**LPC 25:0**

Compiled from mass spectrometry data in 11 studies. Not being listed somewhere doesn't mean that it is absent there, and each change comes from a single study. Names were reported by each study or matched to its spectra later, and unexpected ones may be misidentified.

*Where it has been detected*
sciatic nerve (Mus musculus): 3 studies
ear skin (Mus musculus): 2 studies
feces (Mus musculus): 2 studies
blood plasma (Mus musculus): 2 studies
superior frontal white matter (Homo sapiens): 1 study
superior parietal white matter (Homo sapiens): 1 study
dorsal root ganglion (Mus musculus): 1 study
epididymal adipose tissue (Mus musculus): 1 study
cerebral cortex (Mus musculus): 1 study
liver (Mus musculus): 1 study
skeletal muscle (Mus musculus): 1 study
lung (Mus musculus): 1 study
distal colon (Rattus norvegicus): 1 study

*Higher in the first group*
diet reversal to 10% fat vs continued high-fat diet, at 24 weeks — dorsal root ganglia of male C57BL/6 mice — 1.5× (n=10)

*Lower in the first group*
high-fat diet vs control diet, at 24 weeks — dorsal root ganglia of male C57BL/6 mice — 1.6× (n=10)
Spade vs wild type at 10 weeks — ear skin of mice at 10 weeks of age — 1.9× (n=3)